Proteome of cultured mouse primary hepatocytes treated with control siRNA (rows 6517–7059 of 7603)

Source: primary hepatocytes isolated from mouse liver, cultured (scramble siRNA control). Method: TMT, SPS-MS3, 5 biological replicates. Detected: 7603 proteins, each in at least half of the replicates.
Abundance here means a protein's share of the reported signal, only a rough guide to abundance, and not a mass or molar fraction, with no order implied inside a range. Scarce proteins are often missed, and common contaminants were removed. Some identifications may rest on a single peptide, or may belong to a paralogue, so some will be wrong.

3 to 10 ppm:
symbol,protein
2700097O09Rik,RIKEN cDNA 2700097O09 gene
4931406P16Rik,RIKEN cDNA 4931406P16 gene
Abca3,Phospholipid-transporting ATPase ABCA3
Abcc1,Multidrug resistance-associated protein 1
Abhd13,Protein ABHD13
Abhd14a,Protein ABHD14A
Abl2,Tyrosine-protein kinase ABL2
Abraxas1,BRCA1-A complex subunit Abraxas 1
Adap2,Arf-GAP with dual PH domain-containing protein 2
Adat1,tRNA-specific adenosine deaminase 1
Adat2,tRNA-specific adenosine deaminase 2
Adnp2,Activity-dependent neuroprotector homeobox protein 2
Aebp2,Zinc finger protein AEBP2
Agap1,"Arf-GAP with GTPase, ANK repeat and PH domain-containing protein 1"
Agpat1,1-acyl-sn-glycerol-3-phosphate acyltransferase alpha
Agtr1a,Type-1 angiotensin II receptor A
Ahdc1,Transcription factor Gibbin
Alg12,"Dol-P-Man:Man(7)GlcNAc(2)-PP-Dol alpha-1,6-mannosyltransferase"
Alg3,"Dol-P-Man:Man(5)GlcNAc(2)-PP-Dol alpha-1,3-mannosyltransferase"
Alkbh6,Probable RNA/DNA demethylase ALKBH6
Alyref2,Aly/REF export factor 2
Amy2a5,Pancreatic alpha-amylase 2a5
Ankrd50,Ankyrin repeat domain 50
Anxa1,Annexin A1
Ap1g2,AP-1 complex subunit gamma-like 2
Apc,Adenomatous polyposis coli protein
Aplp2,Amyloid-like protein 2
Apoc4,Apolipoprotein C-IV
Apol9a,Apol9a protein
Apon,Apolipoprotein N
Appbp2,Amyloid protein-binding protein 2
Arfip2,Arfaptin-2
Arhgap6,Rho GTPase-activating protein 6
Arid5b,AT-rich interactive domain-containing protein 5B
Asap3,"Arf-GAP with SH3 domain, ANK repeat and PH domain-containing protein 3"
Atf2,Cyclic AMP-dependent transcription factor ATF-2
Atg10,Ubiquitin-like-conjugating enzyme ATG10
Atp5o,"ATP synthase, H+-transporting, mitochondrial F1 complex, O subunit"
Atraid,All-trans retinoic acid-induced differentiation factor
Atxn7,Ataxin-7
Atxn7l3b,Ataxin-7-like protein 3B
Aurkaip1,Small ribosomal subunit protein mS38
Axin1,Axin-1
B4galt3,"Beta-1,4-galactosyltransferase 3"
Bcar3,Breast cancer anti-estrogen resistance protein 3 homolog
Bhmt2,S-methylmethionine--homocysteine S-methyltransferase BHMT2
Birc2,Baculoviral IAP repeat-containing protein 2
Bloc1s4,Biogenesis of lysosome-related organelles complex 1 subunit 4
Bod1,Biorientation of chromosomes in cell division protein 1
Borcs5,BLOC-1-related complex subunit 5
Brd1,Bromodomain-containing protein 1
Brd7,Bromodomain-containing protein 7
Brms1l,Breast cancer metastasis-suppressor 1-like protein
Brwd1,Bromodomain and WD repeat-containing protein 1
Btbd9,BTB/POZ domain-containing protein 9
Bud13,BUD13 homolog
C2,Complement C2
Cabin1,Calcineurin-binding protein 1
Camkk2,Calcium/calmodulin-dependent protein kinase kinase 2
Casc3,Protein CASC3
Casp9,Caspase-9
Cbx4,E3 SUMO-protein ligase CBX4
Cbx8,Chromobox protein homolog 8
Ccdc107,Coiled-coil domain-containing protein 107
Ccdc125,Coiled-coil domain-containing protein 125
Ccdc59,Thyroid transcription factor 1-associated protein 26
Ccp110,Centriolar coiled-coil protein of 110 kDa
Ccpg1,Cell cycle progression protein 1
Ccser2,Serine-rich coiled-coil domain-containing protein 2
Cd59a,CD59A glycoprotein
Cdan1,Codanin-1
Cdc14b,Dual specificity protein phosphatase CDC14B
Cdc42bpg,Serine/threonine-protein kinase MRCK gamma
Cdk10,Cyclin-dependent kinase 10
Cdt1,DNA replication factor Cdt1
Cebpa,CCAAT/enhancer-binding protein alpha
Cemip2,Cell surface hyaluronidase
Cep120,Centrosomal protein of 120 kDa
Cep85l,Centrosomal protein of 85 kDa-like
Cers5,Ceramide synthase 5
Chrac1,Chromatin accessibility complex protein 1
Chst13,Carbohydrate sulfotransferase
Churc1,Protein Churchill
Cib1,Calcium and integrin-binding protein 1
Clk4,Dual specificity protein kinase CLK4
Cln5,Bis(monoacylglycero)phosphate synthase CLN5
Coch,Cochlin
Col4a2,Collagen alpha-2(IV) chain
Cops8,COP9 signalosome complex subunit 8
Cox10,"Protoheme IX farnesyltransferase, mitochondrial"
Cox20,"Cytochrome c oxidase assembly protein COX20, mitochondrial"
Cped1,Cadherin-like and PC-esterase domain-containing 1
Crcp,DNA-directed RNA polymerase III subunit RPC9
Creb3,Cyclic AMP-responsive element-binding protein 3
Crtap,Cartilage-associated protein
Crym,Ketimine reductase mu-crystallin
Csl,Citrate synthase
Ctdnep1,CTD nuclear envelope phosphatase 1
Cwc15,Spliceosome-associated protein CWC15 homolog
Cyb5r4,Cytochrome b5 reductase 4
Degs1,Sphingolipid delta(4)-desaturase DES1
Dennd2b,DENN domain-containing protein 2B
Dgkz,Diacylglycerol kinase zeta
Dnajc14,DnaJ homolog subfamily C member 14
Dnph1,5-hydroxymethyl-dUMP N-hydrolase
Dnttip1,Deoxynucleotidyltransferase terminal-interacting protein 1
Dock5,Dedicator of cytokinesis protein 5
Dolk,Dolichol kinase
Dop1a,Protein DOP1A
Dtx2,Probable E3 ubiquitin-protein ligase DTX2
Dusp1,Dual specificity protein phosphatase 1
Dusp11,RNA/RNP complex-1-interacting phosphatase
Dynlt3,Dynein light chain Tctex-type 3
Ebp,"3-beta-hydroxysteroid-Delta(8),Delta(7)-isomerase"
Edrf1,Erythroid differentiation-related factor 1
Eef2k,Eukaryotic elongation factor 2 kinase
Efcab14,EF-hand calcium-binding domain-containing protein 14
Eif4e3,Eukaryotic translation initiation factor 4E type 3
Eif4enif1,Eukaryotic translation initiation factor 4E transporter
Elof1,Transcription elongation factor 1 homolog
Epm2a,Laforin
Eri3,ERI1 exoribonuclease 3
Espn,Espin
F13a1,Coagulation factor XIII A chain
Faap100,Fanconi anemia core complex-associated protein 100
Fads3,Fatty acid desaturase 3
Fam120b,Constitutive coactivator of peroxisome proliferator-activated receptor gamma
Fam124a,"Family with sequence similarity 124, member A"
Fam20a,Pseudokinase FAM20A
Fam234b,Protein FAM234B
Fam83g,Protein FAM83G
Fbf1,Fas-binding factor 1
Fbxl4,F-box/LRR-repeat protein 4
Fbxl8,F-box/LRR-repeat protein 8
Fbxo25,F-box only protein 25
Fbxw8,F-box/WD repeat-containing protein 8
Fchsd2,F-BAR and double SH3 domains protein 2
Fem1b,Protein fem-1 homolog B
Fez2,Fasciculation and elongation protein zeta-2
Fgfr1op2,FGFR1 oncogene partner 2 homolog
Fhl1,Four and a half LIM domains protein 1
Flcn,Folliculin
Fosl2,Fos-related antigen 2
Foxn3,Forkhead box protein N3
Foxp4,Forkhead box protein P4
Fuca1,Tissue alpha-L-fucosidase
Galnt10,Polypeptide N-acetylgalactosaminyltransferase 10
Gas6,Growth arrest-specific protein 6
Gata4,Transcription factor GATA-4
Gemin6,Gem-associated protein 6
Ggps1,Geranylgeranyl pyrophosphate synthase
Gimap4,GTPase IMAP family member 4
Gimap9,GTPase IMAP family member 9
Gjb2,Gap junction beta-2 protein
Gkap1,G kinase-anchoring protein 1
Glb1l,Beta-galactosidase-1-like protein
Glmp,Glycosylated lysosomal membrane protein
Gm11639,Predicted gene 11639
Gnpda2,Glucosamine-6-phosphate deaminase 2
Golm2,Protein GOLM2
Gon4l,GON-4-like protein
Gstp3,Glutathione S-transferase pi 3
H2-Ke6,H2-K region-expressed gene 6
H2-Q8,"H-2 class I histocompatibility antigen, Q8 alpha chain"
Haus7,HAUS augmin-like complex subunit 7
Hbp1,HMG box-containing protein 1
Hexim1,Protein HEXIM1
Hgfac,Hepatocyte growth factor activator serine protease
Hid1,Protein HID1
Hmga2,High mobility group protein HMGI-C
Hnf1a,Hepatocyte nuclear factor 1-alpha
Hs6st1,Heparan-sulfate 6-O-sulfotransferase 1
Ice1,Little elongation complex subunit 1
Ids,Iduronate 2-sulfatase
Ifi27,"Interferon, alpha-inducible protein 27"
Ifi30,Gamma-interferon-inducible lysosomal thiol reductase
Ifnar2,Interferon alpha/beta receptor 2
Igfbp3,Insulin-like growth factor-binding protein 3
Igkv6-17,Immunoglobulin kappa chain variable 6-17
Impdh1,Inosine-5'-monophosphate dehydrogenase 1
Ing3,Inhibitor of growth protein 3
Inpp5a,Inositol polyphosphate-5-phosphatase A
Inpp5k,Inositol polyphosphate 5-phosphatase K
Ip6k1,Inositol hexakisphosphate kinase 1
Iqce,IQ domain-containing protein E
Irf2bp1,Interferon regulatory factor 2-binding protein 1
Isg20l2,Interferon-stimulated 20 kDa exonuclease-like 2
Jmy,Junction-mediating and -regulatory protein
Jun,Transcription factor Jun
Kalrn,Kalirin
Kansl3,KAT8 regulatory NSL complex subunit 3
Kat14,Cysteine-rich protein 2-binding protein
Kat2a,Histone acetyltransferase KAT2A
Kbtbd7,Kelch repeat and BTB (POZ) domain-containing 7
Kcnn2,Small conductance calcium-activated potassium channel protein 2
Kctd20,BTB/POZ domain-containing protein KCTD20
Kctd5,BTB/POZ domain-containing protein KCTD5
Kdelr1,ER lumen protein-retaining receptor 1
Kdm1b,Lysine-specific histone demethylase 1B
Kdm4a,Lysine-specific demethylase 4A
Kdm4b,Lysine-specific demethylase 4B
Kdm5a,Lysine-specific demethylase 5A
Kdm5c,Lysine-specific demethylase 5C
Kdm6b,Lysine-specific demethylase 6B
Klf3,Krueppel-like factor 3
Klhdc10,Kelch domain-containing protein 10
Klhdc3,Kelch domain-containing protein 3
Klhl11,Kelch-like protein 11
Kmt2b,Histone-lysine N-methyltransferase 2B
Kmt2d,Histone-lysine N-methyltransferase 2D
L3mbtl2,Lethal(3)malignant brain tumor-like protein 2
L3mbtl3,Lethal(3)malignant brain tumor-like protein 3
Lacc1,Purine nucleoside phosphorylase LACC1
Lamtor5,Ragulator complex protein LAMTOR5
Lin37,Protein lin-37 homolog
Llph,Protein LLP homolog
Lmtk2,Serine/threonine-protein kinase LMTK2
Lnx2,Ligand of Numb protein X 2
Lrch4,Leucine-rich repeat and calponin homology domain-containing protein 4
Lrrc37a,Leucine-rich repeat-containing 37A
LRWD1,Leucine-rich repeat and WD repeat-containing protein 1
Lsm3,U6 snRNA-associated Sm-like protein LSm3
Ly96,Lymphocyte antigen 96
Lztr1,Leucine-zipper-like transcriptional regulator 1
Mafg,Transcription factor MafG
Map3k11,Mitogen-activated protein kinase kinase kinase 11
Mapda,N6-Methyl-AMP deaminase
Mapk7,Mitogen-activated protein kinase 7
Mapk8,Mitogen-activated protein kinase 8
Marf1,Meiosis regulator and mRNA stability factor 1
Mb,Myoglobin
Mbnl1,Muscleblind-like protein 1
Mcm5,DNA replication licensing factor MCM5
Mcm6,DNA replication licensing factor MCM6
Mcrip2,MAPK regulated corepressor interacting protein 2
Mctp2,Multiple C2 and transmembrane domain-containing protein 2
Mcts2,Malignant T-cell-amplified sequence 2
Med15,Mediator of RNA polymerase II transcription subunit 15
Med20,Mediator of RNA polymerase II transcription subunit 20
Med27,Mediator of RNA polymerase II transcription subunit 27
Med7,Mediator of RNA polymerase II transcription subunit 7
Mef2a,Myocyte-specific enhancer factor 2A
Men1,Menin
Mettl18,Histidine protein methyltransferase 1 homolog
Mettl25b,Methyltransferase-like protein 25B
Mex3c,RNA-binding E3 ubiquitin-protein ligase MEX3C
Mfsd3,Major facilitator superfamily domain-containing protein 3
Mfsd5,Molybdate-anion transporter
Mitd1,MIT domain-containing protein 1
Mllt10,Protein AF-10
Mmadhc,Cobalamin trafficking protein CblD
Mpeg1,Macrophage-expressed gene 1 protein
Mpv17l2,Mpv17-like protein 2
Mta3,Metastasis-associated protein MTA3
Mtmr2,"Phosphatidylinositol-3,5-bisphosphate 3-phosphatase MTMR2"
Mtnap1,Mitochondrial nucleoid-associated protein 1
Mup15,Major urinary protein 15
Myl6b,Myosin light chain 6B
N4bp1,NEDD4-binding protein 1
N4bp2,NEDD4-binding protein 2
Naa40,N-alpha-acetyltransferase 40
Nav2,Neuron navigator 2
Nbn,Nibrin
Nckipsd,NCK-interacting protein with SH3 domain
Ncoa6,Nuclear receptor coactivator 6
Ndel1,Nuclear distribution protein nudE-like 1
Ndfip2,NEDD4 family-interacting protein 2
Neb,Nebulin
Nf2,Merlin
Nkiras2,NF-kappa-B inhibitor-interacting Ras-like protein 2
Nox4,NADPH oxidase 4
Nprl2,GATOR1 complex protein NPRL2
Nprl3,GATOR1 complex protein NPRL3
Nrp1,Neuropilin-1
Nsmce3,Non-structural maintenance of chromosomes element 3 homolog
Nsmce4a,Non-structural maintenance of chromosomes element 4
Nucb2,Nucleobindin-2
Nudt22,Uridine diphosphate glucose pyrophosphatase NUDT22
Nufip1,FMR1-interacting protein NUFIP1
Nus1,Dehydrodolichyl diphosphate synthase complex subunit Nus1
Onecut2,One cut domain family member 2
Orai1,Calcium release-activated calcium channel protein 1
Orai3,Protein orai-3
Ormdl2,ORM1-like protein 2
Otud5,OTU domain-containing protein 5
Ovca2,Esterase OVCA2
Oxld1,Oxidoreductase-like domain-containing protein 1
Pafah1b2,Platelet-activating factor acetylhydrolase IB subunit alpha2
Papolg,Poly(A) polymerase gamma
Parp2,Poly [ADP-ribose] polymerase 2
Paxx,Protein PAXX
Pcgf2,Polycomb group RING finger protein 2
Pcnt,Pericentrin
Pcnx3,Pecanex-like protein 3
Pde8a,"High affinity cAMP-specific and IBMX-insensitive 3',5'-cyclic phosphodiesterase 8A"
Pdp1,"[Pyruvate dehydrogenase [acetyl-transferring]]-phosphatase 1, mitochondrial"
Pfdn4,Prefoldin subunit 4
Pgap2,Acyltransferase PGAP2
Phaf1,Phagosome assembly factor 1
Phc2,Polyhomeotic-like protein 2
Phlda2,Pleckstrin homology-like domain family A member 2
Phrf1,PHD and RING finger domain-containing protein 1
Pick1,PRKCA-binding protein
Pigc,Phosphatidylinositol N-acetylglucosaminyltransferase subunit C
Pigl,N-acetylglucosaminyl-phosphatidylinositol de-N-acetylase
Pign,GPI ethanolamine phosphate transferase 1
Pigu,GPI-anchor transamidase component PIGU
Pip5k1c,Phosphatidylinositol 4-phosphate 5-kinase type-1 gamma
Plcb1,"1-phosphatidylinositol 4,5-bisphosphate phosphodiesterase beta-1"
Plcl2,Inactive phospholipase C-like protein 2
Plekhf1,Pleckstrin homology domain-containing family F member 1
Plod2,"Procollagen-lysine,2-oxoglutarate 5-dioxygenase 2"
Poglut3,Protein O-glucosyltransferase 3
Poli,DNA polymerase iota
Polr2j,DNA-directed RNA polymerase II subunit RPB11
Polr3f,DNA-directed RNA polymerase III subunit RPC6
Polr3h,DNA-directed RNA polymerase III subunit RPC8
Pomk,Protein O-mannose kinase
Ppp1r35,Protein phosphatase 1 regulatory subunit 35
Ppp1r3b,Protein phosphatase 1 regulatory subunit 3B
Praf2,PRA1 family protein 2
Prkdc,DNA-dependent protein kinase catalytic subunit
Prnp,Major prion protein
Prr14l,Proline-rich 14-like
Prrg4,Transmembrane gamma-carboxyglutamic acid protein 4
Pstpip2,Proline-serine-threonine phosphatase-interacting protein 2
Ptar1,Protein prenyltransferase alpha subunit repeat-containing 1
Pwwp3a,PWWP domain-containing DNA repair factor 3A
Q80X32,UPF0461 protein C5orf24 homolog
Q8BGC1,UPF0489 protein C5orf22 homolog
Q8C5K5,Uncharacterized protein CXorf38 homolog
Qser1,Glutamine and serine-rich protein 1
R3hdm1,R3H domain-containing 1
R3hdm2,R3H domain-containing protein 2
Rab23,Ras-related protein Rab-23
Rab3c,Ras-related protein Rab-3C
Rab40c,Ras-related protein Rab-40C
Rabl6,Rab-like protein 6
Rad9a,Cell cycle checkpoint control protein RAD9A
Rarres2,Retinoic acid receptor responder protein 2
Rasa2,Ras GTPase-activating protein 2
Rasa4,Ras GTPase-activating protein 4
Rasal2,RAS protein activator-like 2
Rbl2,Retinoblastoma-like protein 2
Rbm15b,Putative RNA-binding protein 15B
Rbmxl1,"RNA binding motif protein, X-linked-like-1"
Rc3h1,Roquin-1
Reep4,Receptor expression-enhancing protein 4
Repin1,DNA-binding protein REPIN1
Rfx5,DNA-binding protein Rfx5
Rgp1,RAB6A-GEF complex partner protein 2
Rhbdd1,Rhomboid-related protein 4
Rhou,Rho-related GTP-binding protein RhoU
Ric8b,Chaperone Ric-8B
Rnaseh2c,Ribonuclease H2 subunit C
Rnd1,Rho-related GTP-binding protein Rho6
Rnd3,Rho-related GTP-binding protein RhoE
Rnf11,RING finger protein 11
Rnf115,E3 ubiquitin-protein ligase RNF115
Rnf130,E3 ubiquitin-protein ligase RNF130
Rnf168,E3 ubiquitin-protein ligase RNF168
Rpa2,Replication protein A 32 kDa subunit
Rpe,Ribulose-phosphate 3-epimerase
Rps6ka4,Ribosomal protein S6 kinase alpha-4
Rps6kb2,Ribosomal protein S6 kinase beta-2
Rps6kc1,Ribosomal protein S6 kinase delta-1
Rsbn1,Lysine-specific demethylase 9
Rsl24d1,Probable ribosome biogenesis protein RLP24
Rwdd2b,RWD domain-containing protein 2B
Rxrb,Retinoic acid receptor RXR-beta
Rxylt1,Ribitol-5-phosphate xylosyltransferase 1
Sacs,Sacsin
Sall1,Sal-like protein 1
Samd4a,Protein Smaug homolog 1
Samd4b,Protein Smaug homolog 2
Scamp4,Secretory carrier-associated membrane protein 4
Scamp5,Secretory carrier-associated membrane protein 5
Scgb1b2,ABPA2
Sec14l1,SEC14-like protein 1
Sec22a,Vesicle-trafficking protein SEC22a
Senp1,Sentrin-specific protease 1
Senp6,Sentrin-specific protease 6
Senp7,Sentrin-specific protease 7
Setdb2,Histone-lysine N-methyltransferase SETDB2
Sfmbt1,Scm-like with four MBT domains protein 1
Sik2,Serine/threonine-protein kinase SIK2
Simc1,SUMO-interacting motif-containing protein 1
Sin3b,Paired amphipathic helix protein Sin3b
Sirt6,NAD-dependent protein deacylase sirtuin-6
Sirt7,NAD-dependent protein deacetylase sirtuin-7
Slc15a4,Solute carrier family 15 member 4
Slc16a12,Monocarboxylate transporter 12
Slc17a9,Voltage-gated purine nucleotide uniporter SLC17A9
Slc22a4,Solute carrier family 22 member 4
Slc25a26,Mitochondrial S-adenosylmethionine carrier protein
Slc25a35,Solute carrier family 25 member 35
Slc25a48,Solute carrier family 25 member 48
Slc35b3,Adenosine 3'-phospho 5'-phosphosulfate transporter 2
Slc35d2,Nucleotide sugar transporter SLC35D2
Slc35f6,Solute carrier family 35 member F6
Slc35g1,Solute carrier family 35 member G1
Slc40a1,Ferroportin
Slc41a3,Solute carrier family 41 member 3
Slc49a4,Solute carrier family 49 member 4
Slc9a1,Sodium/hydrogen exchanger 1
Smim8,Small integral membrane protein 8
Snx10,Sorting nexin-10
Socs6,Suppressor of cytokine signaling 6
Sort1,Sortilin
Sowahb,Ankyrin repeat domain-containing protein SOWAHB
Sox9,Transcription factor SOX-9
Sp1,Transcription factor Sp1
Spin1,Spindlin-1
Sppl2b,Signal peptide peptidase-like 2B
Spsb2,SPRY domain-containing SOCS box protein 2
Srebf2,Sterol regulatory element-binding protein 2
Srpk2,SRSF protein kinase 2
Ss18,Protein SSXT
Ssbp3,Single-stranded DNA-binding protein 3
Stradb,STE20-related kinase adapter protein beta
Stx17,Syntaxin-17
Supt20h,Transcription factor SPT20 homolog
Swi5,DNA repair protein SWI5 homolog
Syne3,Nesprin-3
Tab2,TGF-beta-activated kinase 1 and MAP3K7-binding protein 2
Taf3,Transcription initiation factor TFIID subunit 3
Taf6l,TAF6-like RNA polymerase II p300/CBP-associated factor-associated factor 65 kDa subunit 6L
Tbc1d1,TBC1 domain family member 1
Tbc1d10b,TBC1 domain family member 10B
Tbc1d2b,TBC1 domain family member 2B
Tbc1d31,TBC1 domain family member 31
Tbpl1,TATA box-binding protein-like 1
Tdrp,Testis development-related protein
Tec,Tyrosine-protein kinase Tec
Ten1,CST complex subunit TEN1
Tesk2,Dual specificity testis-specific protein kinase 2
Tfcp2l1,Transcription factor CP2-like protein 1
Tfdp1,Transcription factor Dp-1
Tgfb2,Transforming growth factor beta-2 proprotein
Tgfbr1,TGF-beta receptor type-1
Tifa,TRAF-interacting protein with FHA domain-containing protein A
Tmcc3,Transmembrane and coiled-coil domain protein 3
Tmem123,Porimin
Tmem128,Transmembrane protein 128
Tmem141,Transmembrane protein 141
Tmem176a,Transmembrane protein 176A
Tmem220,Transmembrane protein 220
Tmem222,Transmembrane protein 222
Tmem242,Transmembrane protein 242
Tmem256,Transmembrane protein 256
Tmem35b,Transmembrane protein 35B
Tmem39b,Transmembrane protein 39B
Tmem41b,Transmembrane protein 41B
Tmem63a,Mechanosensitive cation channel TMEM63A
Tnfrsf10b,Tumor necrosis factor receptor superfamily member 10B
Tnfrsf22,Tumor necrosis factor receptor superfamily member 22
Tnrc6a,Trinucleotide repeat-containing gene 6A protein
Tomm20,Mitochondrial import receptor subunit TOM20 homolog
Tpd52l1,Tumor protein D53
Traf6,TNF receptor-associated factor 6
Trak1,Trafficking kinesin-binding protein 1
Treh,Trehalase
Trim11,E3 ubiquitin-protein ligase TRIM11
Trim2,Tripartite motif-containing protein 2
Trnau1ap,tRNA selenocysteine 1-associated protein 1
Trub1,Pseudouridylate synthase TRUB1
Trub2,"Pseudouridylate synthase TRUB2, mitochondrial"
Tsc22d2,TSC22 domain family protein 2
Tsen2,tRNA-splicing endonuclease subunit Sen2
Tspan14,Tetraspanin-14
Tstd1,Thiosulfate sulfurtransferase (rhodanese)-like domain-containing 1
Ttl,Tubulin--tyrosine ligase
Ttpal,Alpha-tocopherol transfer protein-like
Tubgcp4,Gamma-tubulin complex component 4
Tubgcp5,Gamma-tubulin complex component 5
U2af1l4,Splicing factor U2AF 26 kDa subunit
Ube2e1,Ubiquitin-conjugating enzyme E2 E1
Ube2f,NEDD8-conjugating enzyme UBE2F
Ubxn2a,UBX domain-containing protein 2A
Ugcg,Ceramide glucosyltransferase
Ugt1a10,UDP-glucuronosyltransferase
Uri1,Unconventional prefoldin RPB5 interactor
Usb1,U6 snRNA phosphodiesterase 1
Usp22,Ubiquitin carboxyl-terminal hydrolase 22
Usp42,Ubiquitin carboxyl-terminal hydrolase 42
Wdfy2,WD repeat and FYVE domain-containing protein 2
Wdfy3,WD repeat and FYVE domain-containing protein 3
Wdr37,WD repeat-containing protein 37
Wdr41,WD repeat-containing protein 41
Whamm,"WASP homolog-associated protein with actin, membranes and microtubules"
Wwc2,Protein WWC2
Yif1a,Protein YIF1A
Yipf6,Protein YIPF6
Yju2b,Probable splicing factor YJU2B
Zc3h10,Zinc finger CCCH domain-containing protein 10
Zc3h8,Zinc finger CCCH domain-containing protein 8
Zdhhc18,Palmitoyltransferase ZDHHC18
Zdhhc8,Palmitoyltransferase ZDHHC8
Zfhx3,Zinc finger homeobox protein 3
Zfp36,mRNA decay activator protein ZFP36
Zfp617,Zfp617 protein
Zkscan3,Zinc finger protein with KRAB and SCAN domains 3
Zmat2,Zinc finger matrin-type protein 2
Zmat3,Zinc finger matrin-type protein 3
Znf143,Zinc finger protein 143
Znf22,Zinc finger protein 22
Znf277,Zinc finger protein 277
Znf592,Zinc finger protein 592
Zscan21,Zinc finger and SCAN domain-containing protein 21
Zscan26,Zinc finger and SCAN domain-containing protein 26

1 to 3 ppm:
gene,protein
5031439G07Rik,RIKEN cDNA 5031439G07 gene
Apbb2,Amyloid beta precursor protein binding family B member 2
Arv1,Protein ARV1
Atg13,Autophagy-related protein 13
Ccdc120,Coiled-coil domain-containing protein 120
Ckap2,Cytoskeleton-associated protein 2
Cpb1,carboxypeptidase B1 (Tissue)
Dennd1b,DENN domain-containing protein 1B
Dnlz,DNL-type zinc finger protein
Fcgr2,Low affinity immunoglobulin gamma Fc region receptor II
Foxk2,Forkhead box protein K2
Get1,Guided entry of tail-anchored proteins factor 1
Hdac11,Histone deacetylase 11
Hus1,Checkpoint protein HUS1
Lto1,Protein LTO1 homolog
Mill2,MHC class I-like protein MILL2
Parvb,Beta-parvin
Pinx1,PIN2/TERF1-interacting telomerase inhibitor 1
Ppp1r16a,Protein phosphatase 1 regulatory subunit 16A
Ptprg,Receptor-type tyrosine-protein phosphatase gamma
Q5XFZ0,UPF0711 protein C18orf21 homolog
Rad17,Cell cycle checkpoint protein RAD17
Rapgef2,Rap guanine nucleotide exchange factor 2
Rlim,E3 ubiquitin-protein ligase RLIM
Stxbp1,Syntaxin-binding protein 1
Tbc1d32,Protein broad-minded
Tm2d3,TM2 domain-containing protein 3
Trim13,E3 ubiquitin-protein ligase TRIM13
Trp53rka,Transformation-related protein 53-regulating kinase A
Unk,RING finger protein unkempt homolog
Uqcc4,Ubiquinol-cytochrome c reductase complex assembly factor 4
Vps37b,Vacuolar protein sorting-associated protein 37B
Zbtb45,Zinc finger and BTB domain-containing protein 45